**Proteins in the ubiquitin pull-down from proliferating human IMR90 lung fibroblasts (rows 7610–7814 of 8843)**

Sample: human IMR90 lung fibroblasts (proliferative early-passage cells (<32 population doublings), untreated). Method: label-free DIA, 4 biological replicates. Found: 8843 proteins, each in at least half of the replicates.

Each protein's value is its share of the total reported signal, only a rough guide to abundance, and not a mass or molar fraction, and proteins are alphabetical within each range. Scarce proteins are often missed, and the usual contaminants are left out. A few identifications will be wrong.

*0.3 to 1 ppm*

ABCD4
ABHD17B
ADCY3
AIRIM
AK4
ALDH5A1
ALKBH4
ANKRD26
APBA1
ARHGAP42
ARHGAP6
ARL5A
ASH1L
ATP8B2
B4GALT2
BFAR
BLTP2
BTBD10
C12orf57
C18orf32
C1orf122
C1orf43
CABLES2
CBX2
CCDC14
CCDC82
CCNYL1
CD58
CENATAC
CEP15
CEP152
CEP89
CITED2
CKAP2L
CNEP1R1
COA1
COA6
COP1
CREB3
CRPPA
CSF1
CTDSP2
CTNNBIP1
CWF19L2
DDX60
DENND4B
DEPDC7
DGCR6L
DHX40
DNMT3A
DOK5
DOP1A
DUS1L
E2F3
EEF1AKMT4
ENTPD7
ESPNL
ESRRA
FAM133B
FAM219A
FAM219B
FAM222B
FANCL
FBXO10
FBXO42
FOXM1
FRS2
GALNT11
GFOD2
GGNBP2
HDAC5
HDDC3
HDHD3
HOMER1
HSP90AB2P
HSPB7
ICE1
JAM2
KCNK6
KCTD2
KDM6A
KIF18A
KITLG
KLHL5
KMT2D
LENG1
LGALSL
LMTK2
LPXN
LRIG3
LRR1
LYSMD3
MAML1
MAP2K5
MAP2K6
MAP3K11
MAPK13
MARF1
MCM10
MON1A
MTF2
MTFMT
MTFR2
MYC
NCOA3
NECTIN1
NFE2L2
NHSL1
NR1H2
NRGN
NUDT14
NUFIP1
OSER1
PAN2
PCBP3
PCDH7
PCGF6
PGAP6
PIAS2
PKNOX1
POLE2
POMGNT2
POT1
PPDPF
PPP1R13B
PPP1R15B
PPP2R3B
PRUNE1
PSEN2
PTGER2
PTPRJ
RAB38
RFWD3
RHOQ
RMND5B
RNF169
RNF6
ROGDI
RPUSD1
RRAGD
RUSC1
S1PR3
SBNO2
SDC3
SEMA5A
SERPINF1
SETDB1
SHROOM1
SHTN1
SIMC1
SKIL
SLC10A3
SLC25A38
SLC35E2B
SLC41A1
SLC6A8
SLC8B1
SMIM20
SMIM8
SMUG1
SNCAIP
SPATA13
SPRYD3
SREBF1
STK32C
STN1
SUPT3H
SUPT7L
TAF8
TBC1D25
TBX5
TDG
TGFB2
TMEM175
TMTC1
TNFAIP2
TPGS2
TRAF3IP2
TRAF7
TRMT61B
TRPA1
UCK1
UQCC4
USP35
USP38
VCF1
VGLL3
VSTM4
WRAP73
WRN
ZBTB4
ZCCHC7
ZDHHC6
ZFP64
ZHX1
ZNF131
ZNF280D
ZNF292
ZNF385A
ZNF414
ZNF526
ZNF644
ZNF668
ZNF865
ZNHIT1